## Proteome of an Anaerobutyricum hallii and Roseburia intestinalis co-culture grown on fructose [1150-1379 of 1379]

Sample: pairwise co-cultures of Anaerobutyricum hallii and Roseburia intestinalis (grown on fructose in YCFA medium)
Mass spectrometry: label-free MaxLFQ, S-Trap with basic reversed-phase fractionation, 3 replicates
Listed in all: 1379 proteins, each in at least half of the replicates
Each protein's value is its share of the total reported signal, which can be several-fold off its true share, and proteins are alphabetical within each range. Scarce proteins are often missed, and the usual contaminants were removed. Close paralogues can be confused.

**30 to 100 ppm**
hypothetical protein (WP_006855133.1) from Roseburia intestinalis
RNase adapter RapZ (WP_006855231.1) from Roseburia intestinalis
MarR family transcriptional regulator (WP_006855295.1) from Roseburia intestinalis
hypothetical protein (WP_006855397.1) from Roseburia intestinalis
bifunctional metallophosphatase/5'-nucleotidase (WP_006855398.1) from Roseburia intestinalis
SGNH/GDSL hydrolase family protein (WP_006855599.1) from Roseburia intestinalis
DUF1919 domain-containing protein (WP_006855749.1) from Roseburia intestinalis
fibronectin type III domain-containing protein (WP_006855807.1) from Roseburia intestinalis
replication-associated recombination protein A (WP_006855871.1) from Roseburia intestinalis
glycosyltransferase family 2 protein (WP_006855883.1) from Roseburia intestinalis
asparagine synthase (glutamine-hydrolyzing) (WP_006855894.1) from Roseburia intestinalis
glucosyl transferase II (WP_006855903.1) from Roseburia intestinalis
CYTH domain-containing protein (WP_006855919.1) from Roseburia intestinalis
SAM-dependent methyltransferase (WP_006855920.1) from Roseburia intestinalis
methyl-accepting chemotaxis protein (WP_006855944.1) from Roseburia intestinalis
tRNA (N6-isopentenyl adenosine(37)-C2)-methylthiotransferase MiaB (WP_006855962.1) from Roseburia intestinalis
Holliday junction branch migration protein RuvA (WP_006855965.1) from Roseburia intestinalis
fibronectin/fibrinogen-binding protein (WP_006856037.1) from Roseburia intestinalis
hypothetical protein (WP_006856042.1) from Roseburia intestinalis
transcription repressor NadR (WP_006856051.1) from Roseburia intestinalis
penicillin-binding protein 2 (WP_006856130.1) from Roseburia intestinalis
HAMP domain-containing protein (WP_006856157.1) from Roseburia intestinalis
diacylglycerol kinase family lipid kinase (WP_006856197.1) from Roseburia intestinalis
LacI family transcriptional regulator (WP_006856199.1) from Roseburia intestinalis
hypothetical protein (WP_006856231.1) from Roseburia intestinalis
glycoside hydrolase family 2 protein (WP_006856255.1) from Roseburia intestinalis
UDP-N-acetylmuramate--L-alanine ligase (WP_006856277.1) from Roseburia intestinalis
shikimate kinase (WP_006856287.1) from Roseburia intestinalis
UDP-N-acetylglucosamine 1-carboxyvinyltransferase (WP_006856289.1) from Roseburia intestinalis
HD-GYP domain-containing protein (WP_006856293.1) from Roseburia intestinalis
HAMP domain-containing histidine kinase (WP_006856296.1) from Roseburia intestinalis
metallophosphoesterase (WP_006856392.1) from Roseburia intestinalis
radical SAM protein (WP_006856442.1) from Roseburia intestinalis
purine permease (WP_006856481.1) from Roseburia intestinalis
family 43 glycosylhydrolase (WP_006856522.1) from Roseburia intestinalis
DNA polymerase III subunit (WP_006856579.1) from Roseburia intestinalis
16S rRNA (cytidine(1402)-2'-O)-methyltransferase (WP_006856605.1) from Roseburia intestinalis
carbohydrate binding domain protein (WP_006856621.1) from Roseburia intestinalis
DHH family phosphoesterase (WP_006856633.1) from Roseburia intestinalis
polysaccharide biosynthesis protein (WP_006856655.1) from Roseburia intestinalis
cupin domain-containing protein (WP_006856839.1) from Roseburia intestinalis
phosphoribosylformimino-5-aminoimidazole carboxamide ribotide isomerase (WP_006856977.1) from Roseburia intestinalis
3-phosphoshikimate 1-carboxyvinyltransferase (WP_006856982.1) from Roseburia intestinalis
fibronectin type III domain-containing protein (WP_006857088.1) from Roseburia intestinalis
DEAD/DEAH box helicase family protein (WP_006857122.1) from Roseburia intestinalis
signal peptidase I (WP_006857200.1) from Roseburia intestinalis
cation transporter (WP_006857307.1) from Roseburia intestinalis
imidazole glycerol phosphate synthase subunit HisH (WP_006857358.1) from Roseburia intestinalis
N-acetylglucosamine-6-phosphate deacetylase (WP_006857386.1) from Roseburia intestinalis
peptide ABC transporter substrate-binding protein (WP_006857405.1) from Roseburia intestinalis
DUF4393 domain-containing protein (WP_006857542.1) from Roseburia intestinalis
thioredoxin (WP_006857628.1) from Roseburia intestinalis
ABC transporter ATP-binding protein (WP_006857641.1) from Roseburia intestinalis
arginine repressor (WP_006857654.1) from Roseburia intestinalis
hypothetical protein (WP_006857713.1) from Roseburia intestinalis
tRNA uridine-5-carboxymethylaminomethyl(34) synthesis GTPase MnmE (WP_006857742.1) from Roseburia intestinalis
amino acid ABC transporter permease (WP_006857764.1) from Roseburia intestinalis
beta-glucosidase (WP_006857766.1) from Roseburia intestinalis
ATP synthase F1 subunit gamma (WP_006857772.1) from Roseburia intestinalis
Trk system potassium transporter TrkA (WP_006857869.1) from Roseburia intestinalis
aminodeoxychorismate lyase (WP_006857919.1) from Roseburia intestinalis
putative manganese-dependent inorganic diphosphatase (WP_006857948.1) from Roseburia intestinalis
HPr family phosphocarrier protein (WP_006857951.1) from Roseburia intestinalis
DegV family protein (WP_006858137.1) from Roseburia intestinalis
GTP pyrophosphokinase family protein (WP_006858142.1) from Roseburia intestinalis
diguanylate cyclase (WP_006858144.1) from Roseburia intestinalis
FadR family transcriptional regulator (WP_006858145.1) from Roseburia intestinalis
diguanylate cyclase (WP_006858233.1) from Roseburia intestinalis
DUF1836 domain-containing protein (WP_006858259.1) from Roseburia intestinalis
rod shape-determining protein MreC (WP_006858324.1) from Roseburia intestinalis
glycoside hydrolase family 43 protein (WP_006858344.1) from Roseburia intestinalis
amidohydrolase (WP_006858425.1) from Roseburia intestinalis
capsular polysaccharide phosphotransferase (WP_006858500.1) from Roseburia intestinalis
DUF624 domain-containing protein (WP_006858545.1) from Roseburia intestinalis
hypothetical protein (WP_006858559.1) from Roseburia intestinalis
DNA polymerase I (WP_006858577.1) from Roseburia intestinalis
serine O-acetyltransferase (WP_006858583.1) from Roseburia intestinalis
hypothetical protein (WP_006858599.1) from Roseburia intestinalis
hypothetical protein (WP_006858602.1) from Roseburia intestinalis
hypothetical protein (WP_006858647.1) from Roseburia intestinalis
LysR family transcriptional regulator (WP_006858757.1) from Roseburia intestinalis
3-isopropylmalate dehydratase small subunit (WP_006858759.1) from Roseburia intestinalis
extracellular solute-binding protein (WP_006858762.1) from Roseburia intestinalis
hypothetical protein (WP_006858894.1) from Roseburia intestinalis
hypothetical protein (WP_006858918.1) from Roseburia intestinalis
PHP domain-containing protein (WP_006858930.1) from Roseburia intestinalis
hypothetical protein (WP_006858954.1) from Roseburia intestinalis
23S rRNA (uracil(1939)-C(5))-methyltransferase RlmD (WP_006859002.1) from Roseburia intestinalis
DNA gyrase subunit B (WP_006859068.1) from Roseburia intestinalis
DNA topoisomerase 4 subunit A (WP_006859082.1) from Roseburia intestinalis
flagellar hook-length control protein FliK (WP_006859099.1) from Roseburia intestinalis
ribosome small subunit-dependent GTPase A (WP_006859257.1) from Roseburia intestinalis
prephenate dehydrogenase (WP_006859353.1) from Roseburia intestinalis
ATP-binding protein (WP_006859372.1) from Roseburia intestinalis
hypothetical protein (WP_006859670.1) from Roseburia intestinalis
beta-galactosidase (WP_015521234.1) from Roseburia intestinalis
DNA primase (WP_015522285.1) from Roseburia intestinalis
L-serine ammonia-lyase, iron-sulfur-dependent, subunit beta (WP_015522507.1) from Roseburia intestinalis
ferrous iron transport protein A (WP_021906208.1) from Anaerobutyricum hallii
YihA family ribosome biogenesis GTP-binding protein (WP_021907853.1) from Anaerobutyricum hallii
aspartate 1-decarboxylase (WP_022111768.1) from Roseburia intestinalis
MinD/ParA family protein (WP_022112312.1) from Roseburia intestinalis
ABC transporter substrate-binding protein (WP_044998681.1) from Roseburia intestinalis
MMPL family transporter (WP_044998801.1) from Roseburia intestinalis
mannonate dehydratase (WP_044998813.1) from Roseburia intestinalis
EF2563 family selenium-dependent molybdenum hydroxylase system protein (WP_044999015.1) from Roseburia intestinalis
glycosyl hydrolase (WP_044999402.1) from Roseburia intestinalis
DNA mismatch repair protein MutS (WP_044999411.1) from Roseburia intestinalis
chromosome segregation protein SMC (WP_044999445.1) from Roseburia intestinalis
chromosome segregation protein SMC (WP_044999456.1) from Roseburia intestinalis
hypothetical protein (WP_044999473.1) from Roseburia intestinalis
peptidoglycan DD-metalloendopeptidase family protein (WP_049938232.1) from Roseburia intestinalis
ABC transporter ATP-binding protein (WP_055194382.1) from Roseburia intestinalis
PH domain-containing protein (WP_055297959.1) from Anaerobutyricum hallii
MBL fold metallo-hydrolase (WP_096238964.1) from Anaerobutyricum hallii
methylenetetrahydrofolate reductase (WP_096239014.1) from Anaerobutyricum hallii
iron-containing alcohol dehydrogenase (WP_096239056.1) from Anaerobutyricum hallii
UDP-N-acetylmuramate dehydrogenase (WP_096239060.1) from Anaerobutyricum hallii
hypothetical protein (WP_096239071.1) from Anaerobutyricum hallii
flavin reductase family protein (WP_096239073.1) from Anaerobutyricum hallii
hypothetical protein (WP_096239095.1) from Anaerobutyricum hallii
hypothetical protein (WP_096239105.1) from Anaerobutyricum hallii
TPM domain-containing protein (WP_096239106.1) from Anaerobutyricum hallii
DegV family protein (WP_096239110.1) from Anaerobutyricum hallii
1,4-alpha-glucan branching protein GlgB (WP_096239113.1) from Anaerobutyricum hallii
AAA family ATPase (WP_096239176.1) from Anaerobutyricum hallii
L(+)-tartrate dehydratase subunit beta (WP_096239212.1) from Anaerobutyricum hallii
guanylate kinase (WP_096239280.1) from Anaerobutyricum hallii
23S rRNA (adenine(2503)-C(2))-methyltransferase RlmN (WP_096239285.1) from Anaerobutyricum hallii
serine/threonine transporter SstT (WP_096239300.1) from Anaerobutyricum hallii
transcription elongation factor GreA (WP_096239303.1) from Anaerobutyricum hallii
type I glutamate--ammonia ligase (WP_096239389.1) from Anaerobutyricum hallii
ABC-F type ribosomal protection protein (WP_096239436.1) from Anaerobutyricum hallii
1-deoxy-D-xylulose-5-phosphate reductoisomerase (WP_096239491.1) from Anaerobutyricum hallii
trigger factor (WP_096239544.1) from Anaerobutyricum hallii
thioether cross-link-forming SCIFF peptide maturase (WP_096239570.1) from Anaerobutyricum hallii
ATP phosphoribosyltransferase regulatory subunit (WP_096239592.1) from Anaerobutyricum hallii
peptidase M16 (WP_096239870.1) from Anaerobutyricum hallii
nickel pincer cofactor biosynthesis protein LarC (WP_096239918.1) from Anaerobutyricum hallii
fructose-6-phosphate aldolase (WP_096239987.1) from Anaerobutyricum hallii
WP_096240316.1 from Anaerobutyricum hallii
TIGR03960 family B12-binding radical SAM protein (WP_096240322.1) from Anaerobutyricum hallii
50S ribosomal protein L11 methyltransferase (WP_096240404.1) from Anaerobutyricum hallii
tRNA 4-thiouridine(8) synthase ThiI (WP_096240579.1) from Anaerobutyricum hallii
orotate phosphoribosyltransferase (WP_096240719.1) from Anaerobutyricum hallii
excinuclease ABC subunit UvrA (WP_096241004.1) from Anaerobutyricum hallii
N-acetylmuramoyl-L-alanine amidase (WP_096241106.1) from Anaerobutyricum hallii
L-lactate dehydrogenase (WP_096241325.1) from Anaerobutyricum hallii
ATP synthase F1 subunit epsilon (WP_096241391.1) from Anaerobutyricum hallii
hypothetical protein (WP_096241396.1) from Anaerobutyricum hallii
4-alpha-glucanotransferase (WP_096241406.1) from Anaerobutyricum hallii
GntR family transcriptional regulator (WP_096241428.1) from Anaerobutyricum hallii
oligoendopeptidase F (WP_096241451.1) from Anaerobutyricum hallii
tRNA preQ1(34) S-adenosylmethionine ribosyltransferase-isomerase QueA (WP_096241517.1) from Anaerobutyricum hallii
N-acetylmannosamine-6-phosphate 2-epimerase (WP_096241605.1) from Anaerobutyricum hallii
NAD-dependent DNA ligase LigA (WP_096241661.1) from Anaerobutyricum hallii
TAXI family TRAP transporter solute-binding subunit (WP_096241679.1) from Anaerobutyricum hallii
alpha-1,2-fucosyltransferase (WP_118412082.1) from Roseburia intestinalis
YihA family ribosome biogenesis GTP-binding protein (WP_118412774.1) from Roseburia intestinalis
carbohydrate ABC transporter permease (WP_118412780.1) from Roseburia intestinalis
excinuclease ABC subunit UvrB (WP_118413036.1) from Roseburia intestinalis
carbohydrate ABC transporter substrate-binding protein (WP_118599195.1) from Roseburia intestinalis
hypothetical protein (WP_134523086.1) from Roseburia intestinalis
1-deoxy-D-xylulose-5-phosphate synthase (WP_134523243.1) from Roseburia intestinalis
ABC-F family ATP-binding cassette domain-containing protein (WP_134523274.1) from Roseburia intestinalis
sodium ion-translocating decarboxylase subunit beta (WP_134523298.1) from Roseburia intestinalis
cadmium-translocating P-type ATPase (WP_134523323.1) from Roseburia intestinalis
AAA family ATPase (WP_134523330.1) from Roseburia intestinalis
exonuclease SbcCD subunit D (WP_134523332.1) from Roseburia intestinalis
hypothetical protein (WP_134523358.1) from Roseburia intestinalis
Nodulation protein Z (NodZ) (WP_134523414.1) from Roseburia intestinalis
peptidoglycan editing factor PgeF (WP_134523525.1) from Roseburia intestinalis
family 43 glycosylhydrolase (WP_134523553.1) from Roseburia intestinalis

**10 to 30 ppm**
iron-containing alcohol dehydrogenase family protein (WP_006855445.1) from Roseburia intestinalis
hypothetical protein (WP_006855667.1) from Roseburia intestinalis
hypothetical protein (WP_006855732.1) from Roseburia intestinalis
hypothetical protein (WP_006855978.1) from Roseburia intestinalis
radical SAM protein (WP_006856081.1) from Roseburia intestinalis
NAD(P)-dependent oxidoreductase (WP_006856115.1) from Roseburia intestinalis
hypothetical protein (WP_006856300.1) from Roseburia intestinalis
IS5-like element ISRin1 family transposase (WP_006856457.1) from Roseburia intestinalis
esterase (WP_006856472.1) from Roseburia intestinalis
glycosyltransferase family 4 protein (WP_006856680.1) from Roseburia intestinalis
helicase-exonuclease AddAB subunit AddA (WP_006856946.1) from Roseburia intestinalis
HlyC/CorC family transporter (WP_006856975.1) from Roseburia intestinalis
glycerol-3-phosphate responsive antiterminator (WP_006857115.1) from Roseburia intestinalis
DegV family EDD domain-containing protein (WP_006857202.1) from Roseburia intestinalis
xanthine dehydrogenase accessory factor (WP_006857218.1) from Roseburia intestinalis
L-serine ammonia-lyase, iron-sulfur-dependent, subunit alpha (WP_006857223.1) from Roseburia intestinalis
M28 family peptidase (WP_006857436.1) from Roseburia intestinalis
hypothetical protein (WP_006857516.1) from Roseburia intestinalis
GGDEF domain-containing protein (WP_006857656.1) from Roseburia intestinalis
F0F1 ATP synthase subunit B (WP_006857775.1) from Roseburia intestinalis
GNAT family N-acetyltransferase (WP_006857940.1) from Roseburia intestinalis
LysR family transcriptional regulator (WP_006858111.1) from Roseburia intestinalis
DUF4981 domain-containing protein (WP_006858265.1) from Roseburia intestinalis
hydrogenase nickel incorporation protein HypB (WP_006858525.1) from Roseburia intestinalis
response regulator (WP_006858884.1) from Roseburia intestinalis
DUF1016 domain-containing protein (WP_006859382.1) from Roseburia intestinalis
hypothetical protein (WP_006859630.1) from Roseburia intestinalis
two-component sensor histidine kinase (WP_015520268.1) from Roseburia intestinalis
alpha-L-arabinofuranosidase (WP_015521716.1) from Roseburia intestinalis
ATP-binding protein (WP_015559645.1) from Roseburia intestinalis
ClbS/DfsB family four-helix bundle protein (WP_015560097.1) from Roseburia intestinalis
PTS mannose/fructose/sorbose transporter subunit IIC (WP_021907161.1) from Anaerobutyricum hallii
Holliday junction resolvase RuvX (WP_021907230.1) from Anaerobutyricum hallii
DUF87 domain-containing protein (WP_044998786.1) from Roseburia intestinalis
diguanylate cyclase (WP_044998799.1) from Roseburia intestinalis
glycerate kinase (WP_044998931.1) from Roseburia intestinalis
heavy metal translocating P-type ATPase (WP_044999213.1) from Roseburia intestinalis
hypothetical protein (WP_044999515.1) from Roseburia intestinalis
LacI family transcriptional regulator (WP_096239085.1) from Anaerobutyricum hallii
L-serine ammonia-lyase, iron-sulfur-dependent, subunit beta (WP_096239192.1) from Anaerobutyricum hallii
L-serine ammonia-lyase, iron-sulfur-dependent, subunit alpha (WP_096239193.1) from Anaerobutyricum hallii
AAA family ATPase (WP_096239259.1) from Anaerobutyricum hallii
heavy metal translocating P-type ATPase (WP_096239395.1) from Anaerobutyricum hallii
DNA helicase PcrA (WP_096239412.1) from Anaerobutyricum hallii
NUDIX hydrolase (WP_096239845.1) from Anaerobutyricum hallii
4Fe-4S dicluster domain-containing protein (WP_096240275.1) from Anaerobutyricum hallii
amino acid ABC transporter permease (WP_096240447.1) from Anaerobutyricum hallii
UDP-glucose--hexose-1-phosphate uridylyltransferase (WP_096240853.1) from Anaerobutyricum hallii
ATP synthase F1 subunit gamma (WP_096241139.1) from Anaerobutyricum hallii
homoserine dehydrogenase (WP_096241193.1) from Anaerobutyricum hallii
endonuclease MutS2 (WP_096241262.1) from Anaerobutyricum hallii
hypothetical protein (WP_096241305.1) from Anaerobutyricum hallii
WP_096241677.1 from Anaerobutyricum hallii
23S rRNA (adenine(2503)-C(2))-methyltransferase RlmN (WP_118772510.1) from Roseburia intestinalis
mannitol dehydrogenase family protein (WP_134523037.1) from Roseburia intestinalis
glycosyl hydrolase family 88 (WP_134523265.1) from Roseburia intestinalis
diguanylate cyclase (WP_134523382.1) from Roseburia intestinalis